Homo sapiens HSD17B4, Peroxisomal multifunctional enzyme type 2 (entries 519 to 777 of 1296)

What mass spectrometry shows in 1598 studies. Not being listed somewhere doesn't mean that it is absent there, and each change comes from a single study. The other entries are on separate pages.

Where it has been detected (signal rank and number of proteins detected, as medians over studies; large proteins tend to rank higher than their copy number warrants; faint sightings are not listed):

- BJ fibroblasts [#500 of 2500 (1 study)]
- U251 cells [#740 of 5400 (3 studies, 420 to 1100)]
- Purkinje cells [#580 of 3400 (1 study)]
- KMS-34 cells [#690 of 4700 (1 study)]
- MEL202 R625G-DEG cells [#900 of 7900 (1 study)]
- ventricular zone [#510 of 2600 (1 study)]
- SK-N-BE(2) cells (Homo sapiens with Human alphaherpesvirus 3) [#760 of 5600 (1 study)]
- NIH:OVCAR-3 cells [#710 of 4900 (1 study)]
- monocytes [#540 of 2900 (4 studies, 120 to 640)]
- synovial fibroblasts [#780 of 6000 (1 study)]
- MOLT-16 cells [#590 of 3400 (1 study)]
- brainstem [#640 of 4000 (1 study)]
- low-density neutrophils [#580 of 3200 (1 study)]
- iPSC-derived skeletal muscle cells [#350 of 1200 (1 study)]
- OV81.2 cells [#870 of 7200 (1 study)]
- HPAC cells [#500 of 2400 (3 studies, 500 to 590)]
- A549 cells (Homo sapiens with Influenza B virus) [#750 of 5300 (1 study)]
- cardiac endothelial cells [#940 of 8400 (1 study)]
- HPAF-II cells [#530 of 2700 (3 studies, 420 to 700)]
- myotubes [#520 of 2500 (3 studies, 330 to 1300)]
- NCI-H2030 cells [#770 of 5600 (2 studies, 760 to 780)]
- embryo [#360 of 1200 (1 study)]
- mature scar [#390 of 1400 (1 study)]
- left ventricle [#740 of 5000 (5 studies, 550 to 1200)]
- heart left ventricle [#580 of 3100 (5 studies, 380 to 1300)]
- epidermis of skin equivalent [#630 of 3700 (1 study)]
- left ventricle myocardium [#540 of 2700 (2 studies, 420 to 670)]
- fibroblasts (Homo sapiens with Murine respirovirus) [#890 of 7300 (1 study)]
- PL45 cells [#520 of 2500 (1 study)]
- exocrine pancreas [#800 of 5800 (2 studies, 540 to 1100)]
- Panc-1 cells [#790 of 5600 (8 studies, middle half 720 to 1200)]
- hippocampal graft (Homo sapiens with Mus musculus) [#920 of 7600 (1 study)]
- iPSC-derived dopaminergic neurons [#980 of 8800 (1 study)]
- SCaBER cells [#770 of 5400 (1 study)]
- coronary artery endothelial cells [#660 of 3900 (4 studies, 130 to 890)]
- keratinocytes [#680 of 4100 (6 studies, 210 to 820)]
- A2780 cells [#830 of 6100 (4 studies, 420 to 1300)]
- AC16 cells [#850 of 6500 (2 studies, 840 to 860)]
- SCC61 cells [#610 of 3300 (1 study)]
- HEL92.1.7 cells [#810 of 5800 (1 study)]
- H441 cells [#930 of 7600 (3 studies, 470 to 1700)]
- ascending colon [#510 of 2300 (1 study)]
- HaCaT cells [#610 of 3200 (8 studies, middle half 510 to 780)]
- JeKo-1 cells [#800 of 5500 (1 study)]
- gastric tumor stroma [#420 of 1500 (1 study)]
- HFF cells infected with parasites (Toxoplasma gondii with Homo sapiens) [#680 of 4000 (1 study)]
- MV4-11 cells [#860 of 6300 (6 studies, 490 to 2100)]
- skull [#700 of 4200 (2 studies, 500 to 900)]
- trophoblast stem cells [#780 of 5200 (2 studies, 770 to 790)]
- liver endothelial cells [#990 of 8400 (1 study)]
- PC-3 and PC-3M cells [#560 of 2600 (1 study)]
- pancreatic ductal adenocarcinoma xenograft (Homo sapiens with Mus musculus) [#580 of 2800 (1 study)]
- UPMD2 cells [#610 of 3200 (1 study)]
- K562 cells [#840 of 5900 (23 studies, middle half 580 to 960)]
- duodenum [#400 of 1300 (2 studies, 330 to 470)]
- MOLT-4 cells [#810 of 5600 (2 studies, 520 to 1100)]
- cerebral cortex [#740 of 4600 (6 studies, 320 to 1200)]
- iPSC-derived neural stem cells [#420 of 1500 (1 study)]
- H1944 cells [#560 of 2700 (1 study)]
- cytotrophoblast progenitor cells [#590 of 2900 (1 study)]
- subcutaneous adipose tissue [#610 of 3100 (4 studies, 380 to 810)]
- A1847 cells [#730 of 4400 (1 study)]
- MAST109 cells [#1000 of 8700 (1 study)]
- colon [#730 of 4300 (8 studies, middle half 500 to 980)]
- UT-7 cells [#850 of 5900 (1 study)]
- RS4;11 cells [#850 of 5800 (1 study)]
- bone marrow mesenchymal stromal cells [#770 of 4800 (2 studies, 730 to 810)]
- ERα-CALUX cells [#760 of 4700 (1 study)]
- HFF-1 cells [#760 of 4700 (4 studies, 510 to 1500)]
- DU145 cells [#880 of 6200 (2 studies, 470 to 1300)]
- CHP-212 cells [#490 of 1900 (1 study)]
- SW620 cells [#900 of 6500 (5 studies, 590 to 2300)]
- kidney endothelial cells [#1000 of 8500 (1 study)]
- JSQ-3 cells [#640 of 3300 (1 study)]
- SK-MEL-147 cells [#1000 of 8000 (1 study)]
- choroid plexus organoids [#900 of 6300 (1 study)]
- entorhinal cortex [#790 of 4800 (1 study)]
- SW1990 cells [#950 of 7000 (1 study)]
- Merkel cell carcinoma xenograft tumor (Homo sapiens with Mus musculus) [#1200 of 11000 (1 study)]
- proximal colon [#450 of 1600 (1 study)]
- Mast97 cells [#1100 of 8700 (1 study)]
- olfactory bulb [#630 of 3000 (2 studies, 530 to 730)]
- intracellular in epithelial cells (Pseudomonas aeruginosa with Homo sapiens) [#750 of 4200 (1 study)]
- WM-266-4 cells [#570 of 2500 (1 study)]
- A431 cells [#900 of 6200 (4 studies, 350 to 1300)]
- endothelial colony forming cells [#1100 of 8300 (1 study)]
- carotid atherosclerotic plaque [#770 of 4400 (1 study)]
- SD-1 cells [#880 of 5700 (1 study)]
- blood outgrowth endothelial cells [#1100 of 8300 (1 study)]
- IMR-90 cells [#1000 of 7500 (1 study)]
- thyroid [#510 of 1900 (3 studies, 490 to 700)]
- bone marrow mesenchymal progenitor cells [#690 of 3500 (1 study)]
- HK-2 cells [#790 of 4600 (2 studies, 660 to 930)]
- Huh7 cells (Homo sapiens with Poliovirus) [#500 of 1800 (1 study)]
- esophageal epithelium [#590 of 2500 (1 study)]
- MEG-01 cells [#1000 of 7300 (2 studies, 720 to 1300)]
- blood neutrophils [#690 of 3500 (10 studies, middle half 650 to 960)]
- sensorimotor cortex [#670 of 3200 (1 study)]
- naive pluripotent stem cells [#770 of 4300 (1 study)]
- lung endothelial cells [#1100 of 8500 (1 study)]
- substantia nigra [#670 of 3200 (4 studies, 270 to 790)]
- NCI-H1975 cells [#880 of 5500 (2 studies, 510 to 1200)]
- U-87 MG cells [#850 of 5200 (4 studies, 310 to 1100)]
- skin [#590 of 2400 (12 studies, middle half 440 to 690)]
- SNU-387 cells [#940 of 6300 (2 studies, 690 to 1200)]
- CD8+ CAR-T cells [#950 of 6400 (1 study)]
- bone marrow [#740 of 3800 (2 studies, 720 to 750)]
- OCI-AML3 cells [#780 of 4300 (3 studies, 450 to 1100)]
- NLF cells [#710 of 3600 (1 study)]
- OVCAR-8 cells [#930 of 6000 (3 studies, 340 to 1400)]
- decidua [#520 of 1900 (1 study)]
- NCI-H660 cells [#1200 of 9500 (1 study)]
- bronchoalveolar lavage fluid [#680 of 3200 (2 studies, 300 to 1100)]
- LP-1 cells [#1100 of 8100 (1 study)]
- articular chondrocytes [#1000 of 7200 (1 study)]
- HCA2 fibroblasts [#530 of 2000 (1 study)]
- Kasumi-1 cells [#800 of 4500 (3 studies, 530 to 3100)]
- distal colon [#480 of 1600 (1 study)]
- T24 cells [#660 of 3000 (3 studies, 440 to 1200)]
- gastric tumor tissue immune cells [#490 of 1600 (1 study)]
- vertebra [#920 of 5700 (1 study)]
- H1792 cells [#650 of 2900 (1 study)]
- endometrial organoids [#400 of 1100 (1 study)]
- MDA-MB-231 cells [#790 of 4100 (38 studies, middle half 490 to 980)]
- carotid artery [#570 of 2200 (1 study)]
- SUIT-2 cells [#590 of 2300 (2 studies, 580 to 590)]
- P12-ICHIKAWA cells [#710 of 3300 (1 study)]
- cartilage chondrocytes [#680 of 3100 (1 study)]
- Hs 766T cells [#600 of 2400 (2 studies, 530 to 680)]
- CD4+ CAR-T cells [#880 of 5100 (1 study)]
- hematopoietic stem cells [#730 of 3500 (1 study)]
- thoracic aorta [#1000 of 6800 (1 study)]
- NBL-S cells [#770 of 3900 (1 study)]
- double-positive cells [#940 of 5800 (1 study)]
- brain endothelial cells [#1100 of 8500 (1 study)]
- vertebral bone marrow [#340 of 760 (1 study)]
- Ewing sarcoma xenograft tumors (Homo sapiens with Mus musculus) [#920 of 5600 (1 study)]
- BLM cells [#1100 of 7700 (1 study)]
- meninges [#650 of 2800 (2 studies, 630 to 680)]
- LPS141 cells [#1000 of 6600 (1 study)]
- visceral adipose tissue [#590 of 2300 (3 studies, 550 to 960)]
- middle temporal gyrus [#710 of 3200 (1 study)]
- mobilized peripheral blood CD34+ cells [#1100 of 8300 (1 study)]
- MIA PaCa-2 cells [#900 of 5100 (13 studies, middle half 570 to 1000)]
- OCI-AML2 cells [#910 of 5200 (2 studies, 620 to 1200)]
- HPNE cells [#890 of 4900 (1 study)]
- meibomian gland carcinoma cells [#780 of 3800 (1 study)]
- testicular peritubular cells [#650 of 2600 (2 studies, 580 to 730)]
- SK-BR-3 cells [#860 of 4400 (2 studies, 580 to 1100)]
- NB4 cells [#900 of 4900 (2 studies, 760 to 1100)]
- umbilical vein endothelial cells [#830 of 4100 (6 studies, 400 to 1000)]
- cerebellum [#790 of 3700 (5 studies, 360 to 1300)]
- SCC-25 cells [#740 of 3300 (1 study)]
- pancreatic stellate cells [#840 of 4200 (1 study)]
- paraganglioma [#760 of 3500 (1 study)]
- hCMEC/D3 cells [#960 of 5500 (2 studies, 850 to 1100)]
- A431/CCKBR cells [#770 of 3500 (1 study)]
- RPTEC/TERT1 cells [#750 of 3300 (2 studies, 700 to 800)]
- stem cell-derived islets [#890 of 4700 (1 study)]
- HPDE cells [#660 of 2500 (1 study)]
- cervix [#280 of 460 (1 study)]
- HGEK-16 gingival keratinocytes (Homo sapiens with Aggregatibacter aphrophilus) [#760 of 3300 (1 study)]
- A375R cells [#1000 of 5600 (1 study)]
- lung microvascular endothelial cells [#900 of 4600 (1 study)]
- HSB-2 cells [#770 of 3300 (1 study)]
- LOUCY cells [#810 of 3600 (1 study)]
- OPM-2 cells [#1200 of 8100 (1 study)]
- glomeruli [#540 of 1600 (3 studies, 250 to 910)]
- Hs68 cells [#460 of 1200 (1 study)]
- dental pulp [#400 of 870 (1 study)]
- Huh7 cells (Homo sapiens with Zika virus) [#570 of 1800 (1 study)]
- coronary artery smooth muscle cells [#820 of 3600 (2 studies, 730 to 900)]
- occipital cortex [#840 of 3800 (1 study)]
- WPMY-1 cells [#760 of 3100 (1 study)]
- brain [#940 of 4700 (5 studies, 390 to 1000)]
- HEK293T cells (Homo sapiens with Severe acute respiratory syndrome coronavirus 2) [#990 of 5200 (1 study)]
- trigeminal ganglion [#660 of 2300 (1 study)]
- foreskin fibroblasts [#750 of 3000 (3 studies, 280 to 830)]
- placental villi (Homo sapiens with Zika virus) [#780 of 3200 (1 study)]
- epithelial cells [#740 of 2900 (1 study)]
- exocrine pancreas parenchyma [#680 of 2500 (1 study)]
- Ramos cells [#930 of 4500 (5 studies, 280 to 1200)]
- ALL-SIL cells [#800 of 3300 (1 study)]
- placental villi [#790 of 3200 (1 study)]
- oral squamous cell carcinoma [#950 of 4600 (1 study)]
- EBC-1 cells [#990 of 5000 (2 studies, 800 to 1200)]
- HLE-B3 cells [#960 of 4600 (1 study)]
- H1299 cells [#1200 of 7300 (3 studies, 820 to 1800)]
- air-liquid interface bronchial epithelial cultures (Homo sapiens with Rhinovirus C) [#620 of 1900 (1 study)]
- neurons [#1100 of 5800 (1 study)]
- cardiac organoids [#1000 of 5200 (2 studies, 960 to 1100)]
- AC16 cells (Homo sapiens with Severe acute respiratory syndrome coronavirus 2) [#940 of 4400 (1 study)]
- RCC4 cells [#1100 of 6300 (1 study)]
- fibroblastic foci [#640 of 2000 (2 studies, 590 to 690)]
- skull bone marrow [#940 of 4300 (1 study)]
- OE33 cells [#970 of 4600 (2 studies, 670 to 1300)]
- arterial media [#370 of 670 (1 study)]
- HCC38 cells [#440 of 960 (1 study)]
- retina [#920 of 4100 (2 studies, 710 to 1100)]
- intrahepatic cholangiocarcinoma cell lines [#750 of 2700 (1 study)]
- H460 cells [#1000 of 4800 (2 studies, 770 to 1200)]
- MKL-1 cells (Homo sapiens with Merkel cell polyomavirus) [#910 of 3900 (1 study)]
- uterine fluid [#720 of 2400 (1 study)]
- C1R cells [#690 of 2200 (1 study)]
- MDA-MB-435 cells [#650 of 2000 (1 study)]
- iPSC-derived midbrain dopaminergic neurons [#1200 of 6800 (2 studies, 1100 to 1300)]
- dentate gyrus [#1000 of 4900 (1 study)]
- adipose-derived stem cells [#810 of 3100 (1 study)]
- BE(2)-C cells [#1100 of 5400 (2 studies, 770 to 1400)]
- motor cortex [#810 of 3000 (1 study)]
- sputum [#690 of 2200 (2 studies, 670 to 710)]
- cortical plate [#750 of 2600 (1 study)]
- lymphoma cell lines [#1400 of 9100 (1 study)]
- MelJuSo cells [#1100 of 5000 (2 studies, 500 to 1600)]
- left atrial appendage [#690 of 2200 (1 study)]
- SET-2 cells [#1100 of 5900 (1 study)]
- CD4+ T cells [#1100 of 5200 (4 studies, 320 to 2000)]
- myocardium [#790 of 2800 (1 study)]
- pancreatic islets [#1000 of 4700 (3 studies, 770 to 2300)]
- meningioma [#600 of 1600 (2 studies, 420 to 790)]
- Huh7 xenograft tumor (Homo sapiens with Mus musculus) [#1000 of 4400 (1 study)]
- IMR-32 cells [#850 of 3200 (1 study)]
- gingiva [#570 of 1400 (1 study)]
- lymph node [#680 of 2000 (1 study)]
- bile [#680 of 2000 (2 studies, 550 to 820)]
- colon cancer cells [#1200 of 6100 (1 study)]
- BEAS-2B cells [#760 of 2500 (3 studies, 640 to 900)]
- RPE1 cells [#840 of 3000 (5 studies, 470 to 1600)]
- neutrophils [#850 of 3100 (4 studies, 500 to 1300)]
- SQ20B cells [#870 of 3200 (1 study)]
- pancreatic tumor stroma [#670 of 1900 (1 study)]
- CD4+CCR6+ T cells [#1100 of 5000 (1 study)]
- CHME3 cells [#950 of 3800 (1 study)]
- 786-O cells [#670 of 1900 (2 studies, 600 to 740)]
- breast [#1000 of 4200 (4 studies, 680 to 1300)]
- HGEK-16 gingival keratinocytes (Homo sapiens with Aggregatibacter aphrophilus with Aggregatibacter actinomycetemcomitans) [#900 of 3300 (1 study)]
- sperm [#1000 of 4500 (6 studies, 470 to 1600)]
- olfactory mucosa [#900 of 3300 (1 study)]
- H1688 cells [#730 of 2200 (1 study)]
- bone marrow reticulocytes [#650 of 1700 (1 study)]
- Caki-1 cells [#830 of 2800 (2 studies, 590 to 1100)]
- A-498 cells [#1200 of 5300 (2 studies, 1100 to 1200)]
- nasal mucosa [#1000 of 4000 (1 study)]
- breast lobules [#480 of 900 (1 study)]
- HFF-1 cells (Homo sapiens with Monkeypox virus) [#870 of 3000 (1 study)]
- frontal cortex [#940 of 3500 (6 studies, 650 to 1200)]
- naive B cells [#910 of 3300 (2 studies, 810 to 1000)]
- temporal cortex [#1100 of 4800 (2 studies, 1000 to 1200)]
- SEM cells [#1400 of 8100 (1 study)]
- dermis [#800 of 2500 (2 studies, 440 to 1200)]
- heart [#850 of 2800 (5 studies, 580 to 1200)]
- HGEK-16 gingival keratinocytes (Homo sapiens with Aggregatibacter actinomycetemcomitans) [#930 of 3300 (1 study)]
- ES-2 cells [#1100 of 4800 (1 study)]
- spinal cord [#460 of 820 (1 study)]
- HGEK-16 gingival keratinocytes [#900 of 3100 (1 study)]
- Caki-2 cells [#930 of 3300 (1 study)]
- neuroblastoma cells [#840 of 2700 (2 studies, 780 to 910)]
- imBMEP-A cells [#960 of 3500 (1 study)]
- SiHa cells [#620 of 1400 (1 study)]